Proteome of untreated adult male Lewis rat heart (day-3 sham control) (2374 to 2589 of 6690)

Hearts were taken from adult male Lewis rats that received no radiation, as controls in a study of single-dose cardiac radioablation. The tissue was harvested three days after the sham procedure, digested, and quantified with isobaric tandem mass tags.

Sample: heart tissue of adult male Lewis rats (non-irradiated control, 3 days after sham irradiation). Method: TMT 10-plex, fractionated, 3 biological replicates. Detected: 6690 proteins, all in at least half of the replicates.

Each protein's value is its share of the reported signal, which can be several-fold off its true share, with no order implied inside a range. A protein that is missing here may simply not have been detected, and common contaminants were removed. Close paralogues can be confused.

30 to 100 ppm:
A0A0G2K477 (Uncharacterized protein); Aars2 (Alanine--tRNA ligase, mitochondrial); Abcb1a (ATP-binding cassette, subfamily B (MDR/TAP), member 1B); Abi1 (Abl interactor 1); Abi3bp (ABI family member 3-binding protein); Abr (Active breakpoint cluster region-related protein); Abra (Actin-binding Rho-activating protein); Acaca (Acetyl-CoA carboxylase 1); Acbd5 (Acbd5 protein); Acp1 (Low molecular weight phosphotyrosine protein phosphatase); Acyp1 (Acylphosphatase); Adar (Double-stranded RNA-specific adenosine deaminase).
Adck1 (AarF domain containing kinase 1 (Predicted)); Afg3l1 (AFG3(ATPase family gene 3)-like 1 (S. cerevisiae)); Agt (Angiotensinogen); Alad (Delta-aminolevulinic acid dehydratase); Aldh16a1 (Aldehyde dehydrogenase family 16 member A1); Alyref (Aly/REF export factor); Ankmy2 (Ankyrin repeat and MYND domain-containing 2); Apol11a (Uncharacterized protein); Arap1 (ArfGAP with RhoGAP domain, ankyrin repeat and PH domain 1); Arih1 (RBR-type E3 ubiquitin transferase); Arl8b (ADP-ribosylation factor-like protein 8B); Armc1 (Armadillo repeat-containing protein 1).
Armc10 (Armadillo repeat-containing protein 10); Armc8 (Armc8 protein); Arpc4 (Actin-related protein 2/3 complex subunit 4); As3mt (Arsenite methyltransferase); Ascc3 (Activating signal cointegrator 1 complex subunit 3); Aspscr1 (ASPSCR1, UBX domain-containing tether for SLC2A4); Ate1 (Arginyl-tRNA--protein transferase 1); Atp2b4 (Plasma membrane calcium-transporting ATPase 4); Bnip1 (Vesicle transport protein SEC20); Brd4 (Bromodomain-containing 4); C4b (Complement C4B (Chido blood group)); Cab39l (Calcium-binding protein 39-like).
Camk2g (Calcium/calmodulin-dependent protein kinase type II subunit gamma); CARM1 (Coactivator-associated arginine methyltransferase 1 variant 5); Caskin2 (Cask-interacting protein 2); Cbx1 (Chromobox 1); Ccdc124 (Coiled-coil domain-containing 124); Ccdc58 (Coiled-coil domain containing 58 (Predicted), isoform CRA_c); Ccz1b (CCZ1 homolog B, vacuolar protein-trafficking and biogenesis-associated); Cd34 (CD34 antigen (Predicted)); Cdc37l1 (Hsp90 co-chaperone Cdc37-like 1); Celf2 (CUGBP Elav-like family member 2); Cfhr1 (Complement component factor h-like 1); Cma1 (Chymase).
Cnbp (CCHC-type zinc finger nucleic acid binding protein); Cobl (Protein cordon-bleu); Cog4 (Component of oligomeric golgi complex 4); Cops5 (COP9 (Constitutive photomorphogenic) homolog, subunit 5 (Arabidopsis thaliana)); Cops6 (COP9 (Constitutive photomorphogenic) homolog, subunit 6 (Arabidopsis thaliana) (Predicted), isoform CRA_a); Coq4 (Ubiquinone biosynthesis protein COQ4 homolog, mitochondrial); Coro7 (Coronin-7); Cox14 (Cytochrome c oxidase assembly protein COX14); Cox16 (COX16, cytochrome c oxidase assembly homolog); Creld1 (Protein disulfide isomerase Creld1); Cstb (Cystatin-B); cytb (Cytochrome b).
Ddx58 (DEAD (Asp-Glu-Ala-Asp) box polypeptide 58 (Predicted)); Denr (Density-regulated protein); Dhx29 (ATP-dependent RNA helicase DHX29); Diaph1 (Protein diaphanous homolog 1); Dmxl1 (Dmx-like 1); Dnajb1 (DnaJ (Hsp40) homolog, subfamily B, member 1 (Predicted), isoform CRA_b); Dnajb5 (DnaJ heat shock protein family (Hsp40) member B5); Dnajc28 (DnaJ (Hsp40) homolog, subfamily C, member 28); Dock6 (Dedicator of cytokinesis 6); Eif4h (Eukaryotic translation initiation factor 4H); Elmo1 (Engulfment and cell motility 1); Emc7 (ER membrane protein complex subunit 7).
Emc8 (ER membrane protein complex subunit 8); Entpd2 (Ectonucleoside triphosphate diphosphohydrolase 2); Epn1 (Epsin-1); Ethe1 (ETHE1, persulfide dioxygenase); Ewsr1 (RNA-binding protein EWS-like); Faf2 (FAS-associated factor 2); Fam136a (Protein FAM136A); Fbl (rRNA 2'-O-methyltransferase fibrillarin); Fgd5 (FYVE, RhoGEF and PH domain-containing 5); Fhit (Bis(5'-adenosyl)-triphosphatase); Filip1l (Filamin A-interacting protein 1-like); Fnbp1 (Formin-binding protein 1).
Fryl (FRY-like transcription coactivator); Gclm (Glutamate--cysteine ligase regulatory subunit); Gns (N-acetylglucosamine-6-sulfatase); Gpc4 (Glypican 4); Grb14 (Growth factor receptor-bound protein 14); Guk1 (Guanylate kinase 1, isoform CRA_b); H1fx (H1 histone family, member X); Hectd4 (HECT domain E3 ubiquitin protein ligase 4); Hmgn5 (High mobility group nucleosome-binding domain-containing protein 5); Hscb (HscB mitochondrial iron-sulfur cluster co-chaperone); Ifit2 (Interferon-induced protein with tetratricopeptide repeats 2); Impa2 (Inositol-1-monophosphatase).
Itgb1bp2 (Integrin beta 1 binding protein 2 (Predicted)); Jam3 (Junctional adhesion molecule C); Jph1 (Junctophilin 1); Kank1 (KN motif and ankyrin repeat domains 1); Lactb2 (Endoribonuclease LACTB2); Lgals5 (Galectin-5); Lias (Lipoyl synthase, mitochondrial); LOC100359600 (Importin subunit alpha); LOC100360057 (60S ribosomal protein L22); LOC652956 (p55 protein); Lrrc8a (Volume-regulated anion channel subunit LRRC8A); Luc7l3 (LUC7-like 3 pre-mRNA-splicing factor).
Luzp1 (Leucine zipper protein 1); Magi3 (Membrane-associated guanylate kinase, WW and PDZ domain-containing protein 3); Man1c1 (alpha-1,2-Mannosidase); Map3k20 (Mitogen-activated protein kinase kinase kinase 20); Mark2 (Serine/threonine-protein kinase MARK2); Mast4 (Microtubule-associated serine/threonine kinase family member 4); Mcc (MCC, WNT-signaling pathway regulator); Mcur1 (Mitochondrial calcium uniporter regulator 1); Mrpl49 (Large ribosomal subunit protein mL49); Mrps25 (Small ribosomal subunit protein mS25); Mtmr2 (Myotubularin related protein 2 (Predicted), isoform CRA_b); Mtus2 (Microtubule-associated scaffold protein 2).
Mycbp2 (MYC-binding protein 2, E3 ubiquitin protein ligase); Myl9 (Myl9 protein); Naa25 (N-alpha-acetyltransferase 25, NatB auxiliary subunit); Napepld (N-acyl-phosphatidylethanolamine-hydrolyzing phospholipase D); Naxd (ATP-dependent (S)-NAD(P)H-hydrate dehydratase); Nedd8 (Ubiquitin-like protein NEDD8); Nenf (Neudesin); Neo1 (Neogenin); Nfib (Nuclear factor 1); Nub1 (Negative regulator of ubiquitin-like proteins 1); P20762 (Ig gamma-2C chain C region); Paf1 (RNA polymerase II-associated factor 1 homolog).
Parp9 (Parp9 protein); Pcmtd1 (Protein-L-isoaspartate (D-aspartate) O-methyltransferase domain-containing 1); Pdap1 (28 kDa heat- and acid-stable phosphoprotein); Pde2a (Phosphodiesterase); Pde3a (cGMP-inhibited 3',5'-cyclic phosphodiesterase 3A); Pelo (Protein pelota homolog); Pigt (Phosphatidylinositol glycan anchor biosynthesis, class T); Pik3c2a (Phosphatidylinositol 3-kinase, C2 domain containing, alpha polypeptide (Predicted), isoform CRA_a); Pip4k2c (Phosphatidylinositol 5-phosphate 4-kinase type-2 gamma); Plgrkt (Plasminogen receptor (KT)); Plxnb1 (Plexin B1); Plxnd1 (Plexin D1).
Ppfia1 (PTPRF-interacting protein alpha 1); Ppp3cc (Serine/threonine-protein phosphatase); Ppp6r1 (Protein phosphatase 6, regulatory subunit 1); Prkaa1 (5'-AMP-activated protein kinase catalytic subunit alpha-1); Prkce (Protein kinase C epsilon type); Prmt5 (Protein arginine N-methyltransferase 5); Prune1 (Exopolyphosphatase PRUNE1); Psmb2 (Proteasome subunit beta type-2); Psmd9 (26S proteasome non-ATPase regulatory subunit 9); Psme4 (Proteasome activator subunit 4); Ptbp1 (Polypyrimidine tract-binding protein 1); Ptcd2 (Pentatricopeptide repeat domain 2).
Ptpa (Serine/threonine-protein phosphatase 2A activator); Ptpn1 (Tyrosine-protein phosphatase non-receptor type 1); Ptrh2 (Peptidyl-tRNA hydrolase 2); Q7TP06 (Nucleoporin SEH1); Qk (Qk protein); Rab8a (Ras-related protein Rab-8A); Ranbp3 (RAN-binding protein 3); Rap1gds1 (RAP1, GTP-GDP dissociation stimulator 1 (Predicted), isoform CRA_a); Rasa1 (Ras GTPase-activating protein 1); Rbbp4 (RB-binding protein 4, chromatin-remodeling factor); Romo1 (RCG37250, isoform CRA_a); Rps23 (Small ribosomal subunit protein uS12).
Rras (Ras-related protein R-Ras); RT1.D(a) (Class II MHC RT1.D(A) beta chain); Rufy3 (Protein RUFY3); S100a4 (Protein S100-A4); Saa4 (Hermansky-Pudlak syndrome 5 protein homolog); Sec24d (SEC24 homolog D, COPII coat complex component); Serpind1 (Heparin cofactor 2); Sh3glb2 (Endophilin-B2); Slc25a19 (Mitochondrial thiamine pyrophosphate carrier); Slc25a36 (Solute carrier family 25 member 36); Slirp (RCG20695, isoform CRA_b); Smap2 (Small ArfGAP2).
Smarcc1 (SWI/SNF-related, matrix-associated, actin-dependent regulator of chromatin, subfamily c, member 1); Smchd1 (Structural maintenance of chromosomes flexible hinge domain-containing 1); Smpx (Small muscular protein); Smu1 (WD40 repeat-containing protein SMU1); Snx6 (Sorting nexin); Son (Son DNA-binding protein); Spcs2 (Signal peptidase complex subunit 2); Ssrp1 (FACT complex subunit SSRP1); Stam (Signal transducing adaptor molecule); Stau2 (Double-stranded RNA-binding protein Staufen homolog 2); Stbd1 (Starch-binding domain-containing protein 1); Stim1 (Stromal interaction molecule 1).
Taok1 (Serine/threonine-protein kinase TAO1); Tbc1d9b (Similar to TBC1 domain family, member 8); Tesc (Tescalcin); Tmed4 (Transmembrane emp24 protein transport domain containing 4 (Predicted), isoform CRA_b); Tmed9 (Transmembrane emp24 domain-containing protein 9); Tmem43 (Transmembrane protein 43); Tmx3 (Thioredoxin-related transmembrane protein 3); Tomm20 (Mitochondrial import receptor subunit TOM20 homolog); Top3b (DNA topoisomerase); Trappc11 (Trafficking protein particle complex 11); Trappc9 (Trafficking protein particle complex subunit 9); Trmu (Mitochondrial tRNA-specific 2-thiouridylase 1).
Trove2 (TROVE domain family, member 2); Ttgn1 (Trans-Golgi network integral membrane protein TGN38); Uba3 (NEDD8-activating enzyme E1 catalytic subunit); Ube3c (Ubiquitin protein ligase E3C); Ubxn1 (UBX domain-containing protein 1); Vars2 (Valine--tRNA ligase, mitochondrial); Vps11 (Vps11 protein); Vps35l (VPS35 endosomal protein-sorting factor-like); Wnk2 (WNK lysine deficient protein kinase 2); Yap1 (Transcriptional coactivator YAP1); Yes1 (Tyrosine-protein kinase); Znf22 (Zinc finger protein 22).